Os03g0267300, Fructose-1,6-bisphosphatase, chloroplastic in Oryza sativa [O64422]

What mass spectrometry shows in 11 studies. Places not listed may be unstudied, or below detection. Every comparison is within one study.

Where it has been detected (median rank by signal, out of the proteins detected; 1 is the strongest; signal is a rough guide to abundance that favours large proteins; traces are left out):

- leaf [rank 59 of 4500 (8 studies, middle half 56 to 280)]
- leaf (Oryza sativa with Magnaporthe oryzae) [rank 110 of 2300 (1 study)]
- leaf (Oryza sativa with Schizotetranychus oryzae) [rank 59 of 510 (1 study)]
- seedling [rank 240 of 4200 (1 study)]
- shoot (Oryza sativa with Rhizoctonia solani) [rank 430 of 4300 (1 study)]
- shoot [rank 490 of 4300 (1 study)]

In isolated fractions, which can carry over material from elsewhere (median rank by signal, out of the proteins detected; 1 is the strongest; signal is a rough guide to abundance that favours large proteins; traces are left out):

- chloroplasts, membranes [rank 90 of 440 (1 study)]
- shoot, extracellular vesicles [rank 1100 of 3900 (1 study)]

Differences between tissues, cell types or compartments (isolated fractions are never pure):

- Oryza sativa; seed vs leaf: 11x lower (n=3)